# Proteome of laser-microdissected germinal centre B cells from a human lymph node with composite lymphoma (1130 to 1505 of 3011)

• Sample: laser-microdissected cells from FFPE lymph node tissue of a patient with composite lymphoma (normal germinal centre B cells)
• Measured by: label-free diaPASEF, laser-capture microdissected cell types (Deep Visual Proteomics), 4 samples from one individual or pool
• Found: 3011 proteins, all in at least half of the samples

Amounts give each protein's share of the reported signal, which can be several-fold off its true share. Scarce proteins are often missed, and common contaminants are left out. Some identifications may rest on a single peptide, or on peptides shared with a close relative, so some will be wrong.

Ubiquitin-like FUBI-ribosomal protein eS30 fusion protein (FAU): 79 ppm; Formin-binding protein 1 (FNBP1): 79 ppm; Phosphoenolpyruvate carboxykinase [GTP], mitochondrial (PCK2): 79 ppm; ATP synthase F(0) complex subunit g, mitochondrial (ATP5MG): 79 ppm; Serine/threonine-protein kinase N1 (PKN1): 79 ppm; Ras-related protein Rab-10 (RAB10): 79 ppm; Syntaxin-binding protein 5 (STXBP5): 78 ppm; Protein canopy homolog 2 (CNPY2): 78 ppm; Cyclin-dependent kinase 2 (CDK2): 78 ppm; Ribonuclease H2 subunit A (RNASEH2A): 78 ppm; TRAF3-interacting JNK-activating modulator (TRAF3IP3): 78 ppm; Integrin beta-2 (ITGB2): 78 ppm; CD99 antigen (CD99): 78 ppm; Exosome RNA helicase MTR4 (MTREX): 78 ppm; SWI/SNF-related matrix-associated actin-dependent regulator of chromatin subfamily E member 1 (SMARCE1): 78 ppm; Ras GTPase-activating protein-binding protein 1 (G3BP1): 78 ppm; Phospholipase A-2-activating protein (PLAA): 78 ppm; Protein PAXX (PAXX): 77 ppm; Signal transducer and activator of transcription 3 (STAT3): 77 ppm; Endoplasmic reticulum aminopeptidase 1 (ERAP1): 77 ppm; Mitochondrial inner membrane m-AAA protease component AFG3L2 (AFG3L2): 77 ppm; Myristoylated alanine-rich C-kinase substrate (MARCKS): 77 ppm; Pescadillo homolog (PES1): 77 ppm; Dynamin-1-like protein (DNM1L): 77 ppm; Twinfilin-2 (TWF2): 77 ppm; Ran-binding protein 3 (RANBP3): 76 ppm; Probable serine carboxypeptidase CPVL (CPVL): 76 ppm.
Immunoglobulin kappa variable 3D-7 (IGKV3D-7/IGKV3-15): 76 ppm; Protein PRRC2C (PRRC2C): 76 ppm; Protein S100-A10 (S100A10): 76 ppm; COP9 signalosome complex subunit 3 (COPS3): 76 ppm; Hypoxia up-regulated protein 1 (HYOU1): 76 ppm; Acylamino-acid-releasing enzyme (APEH): 76 ppm; 1-phosphatidylinositol 4,5-bisphosphate phosphodiesterase gamma-2 (PLCG2): 76 ppm; Pleiotropic regulator 1 (PLRG1): 76 ppm; DNA dC->dU-editing enzyme APOBEC-3B (APOBEC3B): 76 ppm; Schlafen family member 5 (SLFN5): 75 ppm; Protein argonaute-1 (AGO1): 75 ppm; Rho-related GTP-binding protein RhoC (RHOC/RHOA): 75 ppm; UMP-CMP kinase (CMPK1): 75 ppm; Transcriptional repressor p66-alpha (GATAD2A): 75 ppm; Lysine-specific demethylase 5A (KDM5A): 75 ppm; Galactokinase (GALK1): 75 ppm; Protein transport protein Sec16A (SEC16A): 75 ppm; Ribosome-binding protein 1 (RRBP1): 75 ppm; Calponin-2 (CNN2): 75 ppm; DNA-directed RNA polymerase II subunit RPB2 (POLR2B): 75 ppm; GTPase IMAP family member 1 (GIMAP1): 75 ppm; Acetyl-CoA acetyltransferase, cytosolic (ACAT2): 75 ppm; Alpha-1-antichymotrypsin (SERPINA3): 75 ppm; Protein-glutamine gamma-glutamyltransferase 2 (TGM2): 75 ppm; ATP-dependent 6-phosphofructokinase, muscle type (PFKM/PFKL/PFKP): 74 ppm; ATP-dependent 6-phosphofructokinase, liver type (PFKL): 74 ppm; Ubiquitin carboxyl-terminal hydrolase 14 (USP14): 74 ppm.
Succinate dehydrogenase [ubiquinone] iron-sulfur subunit, mitochondrial (SDHB): 74 ppm; Transcription elongation regulator 1 (TCERG1): 74 ppm; Coatomer subunit epsilon (COPE): 74 ppm; Protein phosphatase 1G (PPM1G): 74 ppm; Probable ATP-dependent RNA helicase DDX27 (DDX27): 74 ppm; Ribosomal oxygenase 1 (RIOX1): 74 ppm; Spermine synthase (SMS): 74 ppm; Exosome complex component MTR3 (EXOSC6): 74 ppm; Transmembrane protein 43 (TMEM43): 73 ppm; Methylcrotonoyl-CoA carboxylase subunit alpha, mitochondrial (MCCC1): 73 ppm; Large ribosomal subunit protein eL21 (RPL21): 73 ppm; Calcium homeostasis endoplasmic reticulum protein (CHERP): 73 ppm; PSME3-interacting protein (PSME3IP1): 73 ppm; Immunoglobulin kappa variable 2-28 (IGKV2-28/IGKV2-40/IGKV2D-40/…): 73 ppm; Translocon-associated protein subunit delta (SSR4): 73 ppm; Tubulin beta-6 chain (TUBB6): 73 ppm; Cytochrome c oxidase assembly factor 3 homolog, mitochondrial (COA3): 73 ppm; WD repeat- and FYVE domain-containing protein 4 (WDFY4): 73 ppm; Syntaxin-binding protein 2 (STXBP2): 73 ppm; Gamma-adducin (ADD3): 73 ppm; Transmembrane emp24 domain-containing protein 9 (TMED9): 73 ppm; Phosphoglucomutase-1 (PGM1): 73 ppm; HLA class II histocompatibility antigen, DP alpha 1 chain (HLA-DPA1): 73 ppm; Phenylalanine--tRNA ligase beta subunit (FARSB): 72 ppm; ADP-ribosylation factor 6 (ARF6): 72 ppm; Eukaryotic translation initiation factor 1 (EIF1): 72 ppm; E3 ubiquitin-protein ligase BRE1A (RNF20): 72 ppm.
Sister chromatid cohesion protein PDS5 homolog A (PDS5A): 72 ppm; Double-strand break repair protein MRE11 (MRE11): 72 ppm; Glycine--tRNA ligase (GARS1): 72 ppm; MOB kinase activator 1B (MOB1B/MOB1A): 72 ppm; Ras-related protein Rab-5C (RAB5C): 72 ppm; SUMO-conjugating enzyme UBC9 (UBE2I): 72 ppm; Thymidylate kinase (DTYMK): 72 ppm; UDP-N-acetylglucosamine--peptide N-acetylglucosaminyltransferase 110 kDa subunit (OGT): 72 ppm; Polynucleotide 5'-hydroxyl-kinase NOL9 (NOL9): 72 ppm; Exosome complex component RRP45 (EXOSC9): 72 ppm; HLA class II histocompatibility antigen, DQ beta 1 chain (HLA-DQB1): 72 ppm; Elongin-B (ELOB): 72 ppm; KH domain-containing RNA-binding protein QKI (QKI): 72 ppm; Diablo IAP-binding mitochondrial protein (DIABLO): 72 ppm; Sp110 nuclear body protein (SP110): 71 ppm; U6 snRNA-associated Sm-like protein LSm5 (LSM5): 71 ppm; DNA topoisomerase 2-beta (TOP2B): 71 ppm; Nuclear ubiquitous casein and cyclin-dependent kinase substrate 1 (NUCKS1): 71 ppm; Zinc finger protein 438 (ZNF438): 71 ppm; U3 small nucleolar RNA-associated protein 14 homolog A (UTP14A): 71 ppm; Nitric oxide synthase-interacting protein (NOSIP): 71 ppm; Protein SCAF11 (SCAF11): 71 ppm; Triokinase/FMN cyclase (TKFC): 71 ppm; Vitamin D-binding protein (GC): 71 ppm; Transducin-like enhancer protein 3 (TLE3): 70 ppm; Kinesin-like protein KIF2A (KIF2A): 70 ppm; Caspase-1 (CASP1): 70 ppm.
Guanylate-binding protein 4 (GBP4): 70 ppm; Differentially expressed in FDCP 6 homolog (DEF6): 70 ppm; Threonine--tRNA ligase, mitochondrial (TARS2): 70 ppm; U5 small nuclear ribonucleoprotein 40 kDa protein (SNRNP40): 70 ppm; Eukaryotic translation initiation factor 3 subunit I (EIF3I): 69 ppm; Activity-dependent neuroprotector homeobox protein (ADNP): 69 ppm; Forkhead box protein P1 (FOXP1): 69 ppm; 1-acyl-sn-glycerol-3-phosphate acyltransferase epsilon (AGPAT5): 69 ppm; Dynein light chain 2, cytoplasmic (DYNLL2): 69 ppm; TNFAIP3-interacting protein 2 (TNIP2): 69 ppm; L-xylulose reductase (DCXR): 69 ppm; Nuclear pore complex protein Nup214 (NUP214): 69 ppm; Creatine kinase B-type (CKB): 69 ppm; Bromodomain-containing protein 4 (BRD4): 69 ppm; MYG1 exonuclease (MYG1): 69 ppm; Protein jagunal homolog 1 (JAGN1): 69 ppm; WD repeat-containing protein 18 (WDR18): 69 ppm; Cysteine and glycine-rich protein 1 (CSRP1): 69 ppm; Regulator of G-protein signaling 19 (RGS19): 68 ppm; Paired box protein Pax-5 (PAX5): 68 ppm; Cleavage and polyadenylation specificity factor subunit 7 (CPSF7): 68 ppm; Signal transducer and activator of transcription 6 (STAT6): 68 ppm; NADH dehydrogenase [ubiquinone] iron-sulfur protein 2, mitochondrial (NDUFS2): 68 ppm; AT-rich interactive domain-containing protein 1B (ARID1B): 68 ppm; MHC class II regulatory factor RFX1 (RFX1): 68 ppm; [F-actin]-monooxygenase MICAL1 (MICAL1): 68 ppm; DNA mismatch repair protein Msh2 (MSH2): 67 ppm.
Gasdermin-D (GSDMD): 67 ppm; 3'(2'),5'-bisphosphate nucleotidase 1 (BPNT1): 67 ppm; DnaJ homolog subfamily A member 2 (DNAJA2): 67 ppm; NADH dehydrogenase [ubiquinone] 1 beta subcomplex subunit 8, mitochondrial (NDUFB8): 67 ppm; B-cell differentiation antigen CD72 (CD72): 67 ppm; Eukaryotic translation initiation factor 4 gamma 2 (EIF4G2): 67 ppm; Thioredoxin reductase 2, mitochondrial (TXNRD2): 67 ppm; Saccharopine dehydrogenase-like oxidoreductase (SCCPDH): 67 ppm; Proteasome activator complex subunit 3 (PSME3): 67 ppm; E3 ubiquitin-protein ligase RNF213 (RNF213): 67 ppm; Adenylosuccinate lyase (ADSL): 67 ppm; Fructose-2,6-bisphosphatase TIGAR (TIGAR): 67 ppm; NAD(P)H-hydrate epimerase (NAXE): 67 ppm; Transmembrane protein 245 (TMEM245): 66 ppm; Cold-inducible RNA-binding protein (CIRBP): 66 ppm; Elongin-C (ELOC): 66 ppm; Hydroxysteroid dehydrogenase-like protein 2 (HSDL2): 66 ppm; RNA demethylase ALKBH5 (ALKBH5): 66 ppm; Putative RNA-binding protein Luc7-like 1 (LUC7L/LUC7L2): 66 ppm; Non-selective voltage-gated ion channel VDAC3 (VDAC3): 66 ppm; Nucleoporin Nup43 (NUP43): 66 ppm; Succinyl-CoA:3-ketoacid coenzyme A transferase 1, mitochondrial (OXCT1): 66 ppm; Aldehyde dehydrogenase family 16 member A1 (ALDH16A1): 66 ppm; Replication factor C subunit 5 (RFC5): 66 ppm; Patatin-like phospholipase domain-containing protein 6 (PNPLA6): 65 ppm; Epoxide hydrolase 1 (EPHX1): 65 ppm; Transformer-2 protein homolog alpha (TRA2A): 65 ppm.
DBIRD complex subunit ZNF326 (ZNF326): 65 ppm; Protein 4.1 (EPB41): 65 ppm; Small ribosomal subunit protein eS27 (RPS27): 65 ppm; UBX domain-containing protein 1 (UBXN1): 65 ppm; Negative elongation factor E (NELFE): 65 ppm; Far upstream element-binding protein 3 (FUBP3): 65 ppm; Haloacid dehalogenase-like hydrolase domain-containing protein 3 (HDHD3): 65 ppm; Ribosomal protein uL30-like (RPL7L1): 65 ppm; Calcium/calmodulin-dependent protein kinase type II subunit delta (CAMK2D): 65 ppm; Aminoacyl tRNA synthase complex-interacting multifunctional protein 1 (AIMP1): 65 ppm; U4/U6 small nuclear ribonucleoprotein Prp31 (PRPF31): 65 ppm; PRA1 family protein 2 (PRAF2): 64 ppm; E3 ubiquitin-protein ligase TRIM22 (TRIM22): 64 ppm; Cytochrome c oxidase subunit NDUFA4 (NDUFA4): 64 ppm; RNA binding motif protein, X-linked-like-1 (RBMXL1): 64 ppm; PHD finger-like domain-containing protein 5A (PHF5A): 64 ppm; Beta-catenin-like protein 1 (CTNNBL1): 64 ppm; Tyrosine-protein phosphatase non-receptor type 11 (PTPN11): 64 ppm; Formin-like protein 1 (FMNL1): 64 ppm; N-acetyltaurine hydrolase (PTER): 64 ppm; Enhancer of mRNA-decapping protein 4 (EDC4): 64 ppm; Queuine tRNA-ribosyltransferase catalytic subunit 1 (QTRT1): 64 ppm; Core-binding factor subunit beta (CBFB): 64 ppm; Nibrin (NBN): 64 ppm; Large ribosomal subunit protein uL29m (MRPL47): 63 ppm; Heat shock protein 75 kDa, mitochondrial (TRAP1): 63 ppm; Ribose-5-phosphate isomerase (RPIA): 63 ppm.
Exportin-1 (XPO1): 63 ppm; Chloride intracellular channel protein 4 (CLIC4): 63 ppm; V-type proton ATPase catalytic subunit A (ATP6V1A): 63 ppm; Peptidyl-prolyl cis-trans isomerase G (PPIG): 63 ppm; Mitochondrial import inner membrane translocase subunit TIM44 (TIMM44): 63 ppm; Protein transport protein Sec31A (SEC31A): 63 ppm; Succinate--CoA ligase [ADP/GDP-forming] subunit alpha, mitochondrial (SUCLG1): 63 ppm; Eukaryotic translation elongation factor 1 epsilon-1 (EEF1E1): 63 ppm; Dolichyl-diphosphooligosaccharide--protein glycosyltransferase subunit 2 (RPN2): 63 ppm; Coatomer subunit gamma-1 (COPG1): 63 ppm; Charged multivesicular body protein 1a (CHMP1A): 63 ppm; Bifunctional 3'-phosphoadenosine 5'-phosphosulfate synthase 1 (PAPSS1): 63 ppm; DNA-directed RNA polymerase II subunit RPB3 (POLR2C): 62 ppm; Proteasome subunit beta type-10 (PSMB10): 62 ppm; 26S proteasome non-ATPase regulatory subunit 3 (PSMD3): 62 ppm; Protein Wiz (WIZ): 62 ppm; Ras suppressor protein 1 (RSU1): 62 ppm; Hemopexin (HPX): 62 ppm; Serine/threonine-protein kinase PAK 2 (PAK2): 62 ppm; Stromal membrane-associated protein 2 (SMAP2): 62 ppm; Tyrosine-protein phosphatase non-receptor type 2 (PTPN2): 62 ppm; Rho GTPase-activating protein 17 (ARHGAP17): 62 ppm; (3R)-3-hydroxyacyl-CoA dehydrogenase (HSD17B8): 62 ppm; Receptor-type tyrosine-protein phosphatase C (PTPRC): 62 ppm; Aspartyl aminopeptidase (DNPEP): 62 ppm; DNA-directed RNA polymerases I, II, and III subunit RPABC1 (POLR2E): 62 ppm; Dual specificity mitogen-activated protein kinase kinase 1 (MAP2K1): 62 ppm.
MIF4G domain-containing protein (MIF4GD): 61 ppm; Putative hydrolase DDAH2 (DDAH2): 61 ppm; Endophilin-B2 (SH3GLB2): 61 ppm; Lysine-specific demethylase 4B (KDM4B): 61 ppm; NADH dehydrogenase [ubiquinone] 1 alpha subcomplex subunit 9, mitochondrial (NDUFA9): 61 ppm; Leukocyte antigen CD37 (CD37): 61 ppm; Secretory carrier-associated membrane protein 2 (SCAMP2): 61 ppm; Dynactin subunit 1 (DCTN1): 61 ppm; Zinc finger CCCH domain-containing protein 11A (ZC3H11A): 61 ppm; 2-aminoethanethiol dioxygenase (ADO): 61 ppm; Sarcoplasmic/endoplasmic reticulum calcium ATPase 1 (ATP2A1/ATP2A2/ATP2A3): 61 ppm; Cyclin-G-associated kinase (GAK): 60 ppm; Ras-related C3 botulinum toxin substrate 1 (RAC1): 60 ppm; Osteoclast-stimulating factor 1 (OSTF1): 60 ppm; Symplekin (SYMPK): 60 ppm; Nucleolar complex protein 3 homolog (NOC3L): 60 ppm; Forkhead box protein K1 (FOXK1): 60 ppm; AP-2 complex subunit mu (AP2M1): 60 ppm; Vesicle transport through interaction with t-SNAREs homolog 1A (VTI1A): 60 ppm; Glutamine--tRNA ligase (QARS1): 60 ppm; RNA-binding protein with serine-rich domain 1 (RNPS1): 60 ppm; DNA (cytosine-5)-methyltransferase 1 (DNMT1): 60 ppm; Inter-alpha-trypsin inhibitor heavy chain H2 (ITIH2): 60 ppm; mRNA cap guanine-N(7) methyltransferase (RNMT): 60 ppm; Ribosome biogenesis protein BRX1 homolog (BRIX1): 60 ppm; Ribosome production factor 1 (RPF1): 60 ppm; Probable rRNA-processing protein EBP2 (EBNA1BP2): 60 ppm.
Transcription elongation factor A protein-like 5 (TCEAL5/TCEAL3): 60 ppm; ADP-ribosylation factor 5 (ARF5): 60 ppm; N(4)-(beta-N-acetylglucosaminyl)-L-asparaginase (AGA): 59 ppm; Isoleucine--tRNA ligase, mitochondrial (IARS2): 59 ppm; Immunoglobulin J chain (JCHAIN): 59 ppm; ADP-ribosylation factor-like protein 8B (ARL8B): 59 ppm; Myocyte-specific enhancer factor 2D (MEF2D): 59 ppm; Inositol monophosphatase 1 (IMPA1): 59 ppm; Cytochrome b-c1 complex subunit 8 (UQCRQ): 59 ppm; WD repeat-containing protein 37 (WDR37): 59 ppm; H/ACA ribonucleoprotein complex subunit 1 (GAR1): 59 ppm; Cleavage and polyadenylation specificity factor subunit 1 (CPSF1): 59 ppm; Cyclin-K (CCNK): 59 ppm; BOS complex subunit NOMO1 (NOMO1): 59 ppm; Hsc70-interacting protein (ST13): 59 ppm; Myc box-dependent-interacting protein 1 (BIN1): 59 ppm; Cap-specific mRNA (nucleoside-2'-O-)-methyltransferase 1 (CMTR1): 58 ppm; Ubiquitin thioesterase otulin (OTULIN): 58 ppm; Target of Myb1 membrane trafficking protein (TOM1): 58 ppm; U4/U6.U5 tri-snRNP-associated protein 1 (SART1): 58 ppm; 26S proteasome non-ATPase regulatory subunit 6 (PSMD6): 58 ppm; 26S proteasome regulatory subunit 8 (PSMC5): 58 ppm; Histidine--tRNA ligase, cytoplasmic (HARS1): 58 ppm; U3 small nucleolar ribonucleoprotein protein MPP10 (MPHOSPH10): 58 ppm; Uridine 5'-monophosphate synthase (UMPS): 58 ppm; Ribose-phosphate pyrophosphokinase 2 (PRPS2): 58 ppm; Persulfide dioxygenase ETHE1, mitochondrial (ETHE1): 58 ppm.
E3 SUMO-protein ligase RanBP2 (RANBP2): 58 ppm; Rabankyrin-5 (ANKFY1): 58 ppm; YLP motif-containing protein 1 (YLPM1): 58 ppm; Phosphatidylinositol transfer protein alpha isoform (PITPNA): 58 ppm; Crooked neck-like protein 1 (CRNKL1): 58 ppm; Ataxin-2-like protein (ATXN2L): 58 ppm; [Pyruvate dehydrogenase [acetyl-transferring]]-phosphatase 1, mitochondrial (PDP1): 57 ppm; Lipopolysaccharide-responsive and beige-like anchor protein (LRBA): 57 ppm; Cytoplasmic dynein 1 intermediate chain 2 (DYNC1I2): 57 ppm; Cancer-related nucleoside-triphosphatase (NTPCR): 57 ppm; Small ribosomal subunit protein eS28 (RPS28): 57 ppm; Nuclear factor NF-kappa-B p100 subunit (NFKB2): 57 ppm; Pleckstrin (PLEK): 57 ppm; Ribosome biogenesis protein NOP53 (NOP53): 57 ppm; Serine/arginine-rich splicing factor 5 (SRSF5): 57 ppm; 26S proteasome non-ATPase regulatory subunit 8 (PSMD8): 57 ppm; EF-hand domain-containing protein D1 (EFHD1): 57 ppm; Immunoglobulin lambda variable 4-60 (IGLV4-60): 57 ppm; Eukaryotic translation initiation factor 5 (EIF5): 56 ppm; Ethanolamine-phosphate cytidylyltransferase (PCYT2): 56 ppm; Calpain-2 catalytic subunit (CAPN2): 56 ppm; ATP-dependent RNA helicase SUPV3L1, mitochondrial (SUPV3L1): 56 ppm; Large ribosomal subunit protein bL19m (MRPL19): 56 ppm; Pre-mRNA-splicing factor SYF1 (XAB2): 56 ppm; Peptidyl-prolyl cis-trans isomerase H (PPIH): 56 ppm; Diacylglycerol kinase alpha (DGKA): 56 ppm; Serine/threonine-protein kinase PRP4 homolog (PRP4K): 56 ppm.
Cytochrome c oxidase subunit 7A2, mitochondrial (COX7A2): 56 ppm; MAP7 domain-containing protein 1 (MAP7D1): 56 ppm; Nck-associated protein 1-like (NCKAP1L): 56 ppm; Eukaryotic peptide chain release factor GTP-binding subunit ERF3A (GSPT1): 56 ppm; Transcription elongation factor SPT6 (SUPT6H): 56 ppm; Probable ATP-dependent RNA helicase DDX6 (DDX6): 56 ppm; Guanine nucleotide-binding protein G(I)/G(S)/G(O) subunit gamma-2 (GNG2): 56 ppm; Peptidylprolyl isomerase domain and WD repeat-containing protein 1 (PPWD1): 56 ppm; Serine/threonine-protein phosphatase 6 regulatory subunit 1 (PPP6R1): 56 ppm; Non-histone chromosomal protein HMG-17 (HMGN2/HMGN3): 56 ppm; Ras-related protein Rab-1B (RAB1B): 56 ppm; Protein mono-ADP-ribosyltransferase PARP14 (PARP14): 55 ppm; Bystin (BYSL): 55 ppm; DnaJ homolog subfamily C member 7 (DNAJC7): 55 ppm; Medium-chain acyl-CoA ligase ACSF2, mitochondrial (ACSF2): 55 ppm; AP-3 complex subunit delta-1 (AP3D1): 55 ppm; Exosome complex component 10 (EXOSC10): 55 ppm; THO complex subunit 2 (THOC2): 55 ppm; Chromatin accessibility complex protein 1 (CHRAC1): 55 ppm; pre-mRNA 3' end processing protein WDR33 (WDR33): 55 ppm; Protein-L-isoaspartate(D-aspartate) O-methyltransferase (PCMT1): 55 ppm; Fructose-1,6-bisphosphatase 1 (FBP1): 55 ppm; Structural maintenance of chromosomes protein 2 (SMC2): 55 ppm; RNA-binding protein 42 (RBM42): 55 ppm; Ataxin-3 (ATXN3): 55 ppm; Galactose-1-phosphate uridylyltransferase (GALT): 55 ppm; Thimet oligopeptidase (THOP1): 54 ppm.
Serine/threonine-protein phosphatase 2A activator (PTPA): 54 ppm; Serine/threonine-protein kinase 24 (STK24): 54 ppm; Intermembrane lipid transfer protein VPS13C (VPS13C): 54 ppm; Glutathione synthetase (GSS): 54 ppm; RNA-binding protein 10 (RBM10): 54 ppm; Eukaryotic translation initiation factor 3 subunit G (EIF3G): 54 ppm; Large ribosomal subunit protein eL38 (RPL38): 54 ppm; General transcription factor IIF subunit 1 (GTF2F1): 54 ppm; NADH dehydrogenase [ubiquinone] iron-sulfur protein 7, mitochondrial (NDUFS7): 54 ppm; Protein PBDC1 (PBDC1): 54 ppm; Vigilin (HDLBP): 54 ppm; RNA polymerase II subunit A C-terminal domain phosphatase (CTDP1): 54 ppm; ATP-binding cassette sub-family F member 2 (ABCF2): 54 ppm; Multifunctional procollagen lysine hydroxylase and glycosyltransferase LH3 (PLOD3): 54 ppm; Protein phosphatase inhibitor 2 (PPP1R2): 54 ppm; Transducin beta-like protein 3 (TBL3): 54 ppm; Translin (TSN): 54 ppm; Thioredoxin domain-containing protein 5 (TXNDC5): 54 ppm; Protein diaphanous homolog 1 (DIAPH1): 54 ppm; Transcription factor p65 (RELA): 53 ppm; Gamma-enolase (ENO2/ENO3): 53 ppm; Complement C1q subcomponent subunit C (C1QC): 53 ppm; Membrane-associated progesterone receptor component 1 (PGRMC1): 53 ppm; BRISC and BRCA1-A complex member 1 (BABAM1): 53 ppm; Ras-related protein Rab-8B (RAB8B): 53 ppm; Leucine-rich repeat-containing protein 59 (LRRC59): 53 ppm; Eukaryotic translation initiation factor 3 subunit E (EIF3E): 53 ppm.
General transcription factor 3C polypeptide 2 (GTF3C2): 53 ppm; Pre-mRNA-splicing factor 38B (PRPF38B): 53 ppm; Death-inducer obliterator 1 (DIDO1): 53 ppm; Cytochrome c oxidase subunit 6A1, mitochondrial (COX6A1): 53 ppm; Sister chromatid cohesion protein PDS5 homolog B (PDS5B): 53 ppm; Zinc finger CCCH domain-containing protein 18 (ZC3H18): 53 ppm; Spermidine synthase (SRM): 53 ppm; Set1/Ash2 histone methyltransferase complex subunit ASH2 (ASH2L): 53 ppm; GMP synthase [glutamine-hydrolyzing] (GMPS): 53 ppm; Mitogen-activated protein kinase kinase kinase kinase 1 (MAP4K1): 53 ppm; PR domain zinc finger protein 1 (PRDM1): 53 ppm; RAS protein activator like-3 (RASAL3): 52 ppm; F-box-like/WD repeat-containing protein TBL1XR1 (TBL1XR1): 52 ppm; Exportin-T (XPOT): 52 ppm; GRB10-interacting GYF protein 2 (GIGYF2): 52 ppm; Proteasome adapter and scaffold protein ECM29 (ECPAS): 52 ppm; E3 ubiquitin-protein ligase UBR4 (UBR4): 52 ppm; BLOC-1-related complex subunit 6 (BORCS6): 52 ppm; Threonine--tRNA ligase 1, cytoplasmic (TARS1): 52 ppm; Docking protein 2 (DOK2): 52 ppm; ATP-binding cassette sub-family F member 1 (ABCF1): 52 ppm; TRAF-type zinc finger domain-containing protein 1 (TRAFD1): 52 ppm; NADH dehydrogenase [ubiquinone] 1 beta subcomplex subunit 7 (NDUFB7): 52 ppm; Ragulator complex protein LAMTOR1 (LAMTOR1): 52 ppm; Transcription factor BTF3 (BTF3): 52 ppm.